MUC5AC (Mucin-5AC), Homo sapiens

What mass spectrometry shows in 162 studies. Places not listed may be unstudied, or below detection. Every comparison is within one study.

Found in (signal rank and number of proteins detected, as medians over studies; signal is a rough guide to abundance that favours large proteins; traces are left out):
• ocular surface	#24 of 1600 (1 study)
• 3D intestinal model (Homo sapiens with Entamoeba histolytica)	#26 of 1200 (1 study)
• 3D intestinal model	#35 of 1100 (1 study)
• nasal epithelium ALI culture	#72 of 4300 (1 study)
• uterine fluid	#56 of 2400 (1 study)
• nasal epithelium ALI culture (Homo sapiens with Severe acute respiratory syndrome coronavirus 2)	#75 of 4300 (1 study)
• bronchoalveolar lavage fluid	#56 of 1800 (5 studies, 8 to 230)
• feces	#34 of 610 (1 study)
• saliva (microbial community with Homo sapiens)	#63 of 1400 (1 study)
• LS180 cells	#180 of 11000 (1 study)
• nasal secretions	#72 of 1400 (1 study)
• tear fluid	#120 of 2700 (6 studies, 46 to 850)
• bronchoalveolar lavage fluid (Homo sapiens with Severe acute respiratory syndrome coronavirus 2)	#66 of 720 (1 study)
• sputum	#90 of 960 (5 studies, 7 to 590)
• PSN1 cells	#320 of 8900 (1 study)
• pancreatic tumor epithelium	#190 of 3200 (1 study)
• nasal mucosa	#100 of 860 (1 study)
• tear fluid and conjunctival cells	#120 of 1100 (1 study)
• amniotic fluid	#170 of 1700 (2 studies, 110 to 240)
• MCF7 and T47D cells	#370 of 7400 (1 study)
• pancreatic tumor	#370 of 5100 (4 studies, 360 to 720)
• SU.86.86 cells	#490 of 7900 (1 study)
• HPAC cells	#450 of 6100 (1 study)
• nasopharyngeal swab (Homo sapiens with Severe acute respiratory syndrome coronavirus 2)	#64 of 100 (1 study)
• upper respiratory tract swabs (Homo sapiens with Severe acute respiratory syndrome coronavirus 2)	#240 of 1200 (1 study)
• pancreatic cancer cells	#560 of 6300 (1 study)
• vagina (microbial community with Homo sapiens)	#170 of 520 (1 study)
• esophagus	#510 of 4600 (4 studies, 14 to 1000)
• exocrine pancreas parenchyma	#370 of 2500 (1 study)
• stool	#140 of 370 (1 study)
• metastatic pancreatic ductal adenocarcinoma tumor	#700 of 7000 (1 study)
• pancreatic stroma	#380 of 2000 (1 study)
• feces (microbial community with Homo sapiens)	#200 of 500 (4 studies, 38 to 1100)
• embryo	#320 of 1200 (1 study)
• pancreatic ductal adenocarcinoma xenograft (Homo sapiens with Mus musculus)	#510 of 2800 (1 study)
• Burkitt lymphoma tumor	#720 of 4900 (1 study)
• olfactory mucosa	#690 of 3300 (1 study)
• lung	#1200 of 8800 (3 studies, 980 to 4500)
• cervix	#270 of 460 (1 study)
• gastric cancer cell lines	#1200 of 7500 (1 study)
• HT-29 cells	#1100 of 6800 (5 studies, 49 to 2200)
• pancreas	#1100 of 6300 (2 studies, 400 to 1800)
• SW1990 cells	#1200 of 7000 (1 study)
• gut microbiome (microbial community with Homo sapiens)	#420 of 790 (1 study)
• breast	#1200 of 5900 (1 study)
• KM12 cells	#1200 of 5500 (2 studies, 60 to 2400)
• HCCLM3 cells	#1300 of 5800 (1 study)
• colon	#1200 of 4500 (4 studies, 510 to 3000)
• LS174T cells	#1400 of 6000 (1 study)
• mammary xenograft tumor (Homo sapiens with Mus musculus)	#1700 of 8100 (1 study)
• A549-ACE2 cells	#1500 of 6300 (1 study)
• small airway	#1000 of 2600 (1 study)
• air-liquid interface bronchial epithelial cultures (Homo sapiens with Rhinovirus C)	#900 of 1900 (1 study)
• endometrial organoids	#710 of 1100 (1 study)
• urine	#840 of 1400 (4 studies, 350 to 1400)
• KM12C cells	#1800 of 6800 (1 study)
• honeycomb cyst airway	#1300 of 3500 (1 study)
• LM2 cells	#2000 of 7400 (1 study)
• cardiac fibroblasts	#1500 of 3900 (1 study)
• A549 cells (Homo sapiens with Severe acute respiratory syndrome coronavirus 2)	#1600 of 4500 (3 studies, 1500 to 2500)
• KM12L4a cells	#1800 of 5600 (1 study)
• A549-ACE2 cells (Homo sapiens with Severe acute respiratory syndrome coronavirus 2)	#2000 of 6300 (1 study)
• bile duct	#1800 of 4600 (1 study)
• A549-hACE2 cells (Homo sapiens with Severe acute respiratory syndrome coronavirus 2)	#2100 of 6700 (1 study)
• Calu-3 cells (Homo sapiens with Severe acute respiratory syndrome coronavirus 2)	#2300 of 7400 (4 studies, 1600 to 3000)
• tumor	#2100 of 6200 (1 study)
• A549 cells	#2100 of 6200 (14 studies, middle half 940 to 3400)
• sperm	#2000 of 5100 (2 studies, 1200 to 2700)
• A549-hACE2 cells	#2300 of 6700 (1 study)
• Calu-3 cells	#2400 of 7400 (2 studies, 1500 to 3300)
• colorectal adenoma	#2100 of 5200 (2 studies, 2000 to 2300)
• lung tumor	#2300 of 5300 (2 studies, 1400 to 3200)
• colon organoids	#2800 of 7500 (1 study)
• lung adenocarcinoma cells	#2800 of 7100 (2 studies, 1400 to 4200)
• A549 cells (Homo sapiens with Influenza A virus)	#3300 of 8800 (2 studies, 2100 to 4500)
• SK-MEL-28 cells	#4100 of 11000 (1 study)
• Caco-2 cells (Homo sapiens with Severe acute respiratory syndrome coronavirus 2)	#3500 of 7400 (1 study)
• Caco-2 cells	#3600 of 7400 (1 study)
• DLD-1 cells	#3000 of 5200 (4 studies, 1700 to 4700)
• ovarian tumor	#3400 of 6400 (1 study)
• pancreatic neuroendocrine neoplasm	#3600 of 7000 (1 study)
• prostate cancer organoids	#3600 of 7100 (1 study)
• colon mucosa	#3400 of 4900 (1 study)
• craniopharyngioma	#3500 of 5300 (1 study)
• HCT116 cells	#5100 of 11000 (1 study)
• iPSC-derived dopaminergic neurons	#4700 of 8800 (1 study)
• Huh7 cells	#5300 of 11000 (1 study)
• MDA-MB-468 cells	#5400 of 11000 (1 study)
• colorectal tumor	#4700 of 8000 (2 studies, 3400 to 6000)
• H441 cells	#4800 of 7600 (1 study)

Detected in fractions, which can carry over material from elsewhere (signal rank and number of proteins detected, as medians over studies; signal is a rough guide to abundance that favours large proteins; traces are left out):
• gastric mucus, mucus	#1 of 970 (1 study)
• A549 cells, culture medium	#4 of 1400 (3 studies, 3 to 290)
• amniotic fluid, extracellular vesicles	#25 of 3400 (3 studies, 17 to 110)
• bronchial epithelial cells, apical secretome	#12 of 500 (1 study)
• bronchial epithelial cells, mucus	#67 of 4000 (1 study)
• bronchoalveolar lavage fluid, depleted of abundant proteins	#46 of 1200 (2 studies, 16 to 76)
• nasal epithelial cells, mucus	#120 of 4000 (1 study)
• wastewater, soluble fraction (Homo sapiens with Sus scrofa with Gallus gallus with Bos taurus with Rattus norvegicus with Mus musculus)	#72 of 620 (1 study)
• amniotic fluid, depleted of abundant proteins (Homo sapiens with Human cytomegalovirus)	#160 of 960 (1 study)
• saliva, extracellular vesicles	#180 of 1100 (1 study)
• MDA-MB-231 cells, extracellular vesicles	#230 of 1300 (2 studies, 140 to 320)
• MCF7 cells, extracellular vesicles	#280 of 1500 (2 studies, 70 to 490)
• pancreatic cancer cell lines, cell surface	#740 of 3600 (1 study)
• KM12L4a cells, culture medium	#760 of 2700 (1 study)
• colorectal cancer cell lines, culture medium	#1000 of 4100 (1 study)
• cancer-associated fibroblasts, culture medium	#1200 of 4100 (1 study)

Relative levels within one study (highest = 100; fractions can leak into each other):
• HT-29 cells 100, induced pluripotent stem cells 5, RKO cells 4
• MCF7 cells extracellular vesicles 100, ZR-75 cells extracellular vesicles 9, MDA-MB-231 cells extracellular vesicles 4, MDA-MB-453 cells extracellular vesicles 2
• SU.86.86 cells 100
• HPAC cells 100, SW1990 cells 46, Panc 10.05 cells 1, MIA PaCa-2 cells 1
• NCI-H1437 cells culture medium 100, NCI-H1975 cells culture medium 7, NCI-H23 cells culture medium 3

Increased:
• MDM2 knockout vs non-targeting control, both infected with SARS-CoV-2, in human A549 lung adenocarcinoma cells expressing ACE2 and H2B-mRFP, infected with SARS-CoV-2: 1.8-fold (n=4)
• term vs second trimester gestation, in extracellular vesicles isolated from human amniotic fluid: 3.9-fold (n=6)
• differentiated cells vs stem cells, in differentiated epithelial cells of human colon organoids grown in vitro vs stem cells of human colon organoids grown in vitro: 4.8-fold (n=3)
• STM METTL3 inhibitor vs DMSO, in secreted proteins in conditioned medium of cultured human cells: 5.6-fold (n=4)
• STM METTL3 inhibitor vs DMSO, in cultured human cells: 1.4-fold (n=4)
• TXNIP knockout vs non-targeting control, in serum-free conditioned medium (secretome) of human DLD1 colorectal cancer cells: 2-fold (n=3)
• Barrett's esophagus vs normal esophagus, in esophageal biopsies from humans: 19-fold (n=5)
• neoplastic parenchyma vs histologically healthy acinar parenchyma, in microdissected parenchymal regions of pancreas from pancreatic ductal adenocarcinoma patients: 4.6-fold (n=9)
• fibrotic honeycomb airways vs non-fibrotic control airways, in airway cells laser-microdissected from human lung tissue sections: 330-fold (n=6)
• fibrotic honeycomb airways vs fibrotic uninvolved airways, in airway cells laser-microdissected from human lung tissue sections: 64-fold (n=10)
• pancreatic ductal adenocarcinoma vs normal, in formalin-fixed paraffin-embedded pancreas tissue from people: 84-fold (n=9)
• signet ring carcinoma cells vs non-cancerous epithelial cells, in laser-microdissected cells from formalin-fixed prostate tissue of a patient with signet ring cell carcinoma: quantified only in signet ring cells (n=3)
• primary ciliary dyskinesia vs cystic fibrosis before therapy, in sputum of adults and adolescents: 2.3-fold (n=29)
• ELX/TEZ/IVA treatment vs baseline before treatment, in sputum of people with cystic fibrosis: 1.6-fold (n=23)

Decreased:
• gemcitabine (20 nM, 24 h) vs untreated, in human A375 melanoma cells: 1.9-fold (n=3)
• SARS-CoV-2 infection (24 h) vs uninfected, in human A549-ACE2 cells: 1.3-fold (n=2)
• SARS-CoV-2 infection (24 h) vs mock, in human Calu-3 cells: 1.9-fold (n=3)
• ancestral SARS-CoV-2 (3 days) vs UV-inactivated ancestral virus, in human Calu-3 lung adenocarcinoma cells: 1.4-fold (n=3)
• ancestral SARS-CoV-2 (3 days) vs not infected, in human Calu-3 lung adenocarcinoma cells: 1.4-fold (n=3)
• alpha variant SARS-CoV-2 (3 days) vs not infected, in human Calu-3 lung adenocarcinoma cells: 1.5-fold (n=3)
• ancestral SARS-CoV-2 (7 days) vs UV-inactivated ancestral virus, in human Calu-3 lung adenocarcinoma cells: 1.4-fold (n=3); this study has 2 more such comparisons
• goblet cells vs stem cells, in goblet cells of human colon organoids grown in vitro vs stem cells of human colon organoids grown in vitro: 2.8-fold (n=3)
• TGFB1 (10 ng/mL, 48 h) vs untreated, in human HCCLM3 hepatocellular carcinoma cells: 12-fold (n=3)
• 25 µM mitragynine (24 h) vs DMSO vehicle, in human HT-29 colorectal adenocarcinoma cells: 1.8-fold (n=5)
• STARD7 shRNA knockdown vs control shRNA, in human MCF7 breast cancer cells: 3.6-fold (n=3)
• IFN-γ (24 h) vs no IFN-γ, both with negative control siRNA, in human NCI-H1944 lung adenocarcinoma cells: 1.6-fold (n=3)
• IFN-γ (48 h) vs no IFN-γ, both with negative control siRNA, in human NCI-H1944 lung adenocarcinoma cells: 1.7-fold (n=3)
• JNJ-64619178 plus indisulam (96 h) vs DMSO, in human PSN1 pancreatic cancer cells: 3.6-fold (n=8)

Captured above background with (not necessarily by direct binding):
• HA-SARS-CoV ORF9b pull-down vs control pull-down, in anti-HA pull-downs from human A549 cells expressing HA-tagged viral proteins: 2.6-fold (n=4)
• StcE E447D pull-down vs unenriched lysate, in StcE E447D mucin pull-downs from human Capan-2 pancreatic cancer cell lysate vs human Capan-2 pancreatic cancer cell lysate: 750-fold (n=3)

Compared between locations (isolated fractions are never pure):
• HT-29 cells vs iPSCs, in Homo sapiens: 21-fold higher (n=3)
• MCF-7 vs HEK293 cells, in Homo sapiens: 2.5-fold higher (n=3)
• MDA-MB-231 exosomes vs MCF7 exosomes, in Homo sapiens extracellular vesicles: 15-fold lower (n=4)
• MDA-MB-453 exosomes vs MCF7 exosomes, in Homo sapiens extracellular vesicles: 28-fold lower (n=4)
• stroma vs tumor epithelium, in Homo sapiens: 12-fold lower (n=15)